Mettl2 – tRNA N(3)-cytidine methyltransferase, Rattus norvegicus [D3ZQ63]

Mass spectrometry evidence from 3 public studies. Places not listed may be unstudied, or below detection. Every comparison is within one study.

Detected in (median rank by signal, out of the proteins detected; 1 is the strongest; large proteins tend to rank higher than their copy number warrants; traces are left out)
- cultured neuronal cells | #3200 of 6300 (1 study)
- NR8383 cells | #3600 of 6000 (1 study)
- INS-1E cells | #4800 of 10000 (1 study)

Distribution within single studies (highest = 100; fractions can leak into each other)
- fractions of INS-1E cells: cytoplasm 100, whole 32, nucleus 4, membranes 2

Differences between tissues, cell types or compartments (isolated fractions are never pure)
- Rattus norvegicus INS-1E cells; cytoplasm vs total lysate: 2.4-fold higher (n=3)
- Rattus norvegicus INS-1E cells; membrane fraction vs total lysate: 19-fold lower (n=3)
- Rattus norvegicus INS-1E cells; nucleus vs total lysate: 7.4-fold lower (n=3)